**XPC XPC complex subunit, DNA damage recognition and repair factor in Sus scrofa**

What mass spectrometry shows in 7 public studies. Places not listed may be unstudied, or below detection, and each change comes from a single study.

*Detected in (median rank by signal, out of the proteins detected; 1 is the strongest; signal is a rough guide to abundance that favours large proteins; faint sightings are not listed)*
pancreatic ductal organoids | #2200 of 8300 (1 study)
granulosa cells | #2000 of 4300 (1 study)
lung | #2700 of 6100 (1 study)
kidney | #2200 of 3300 (1 study)
endometrium | #3200 of 5100 (1 study)
pancreas | #3700 of 6900 (1 study)
pituitary gland | #3700 of 6400 (1 study)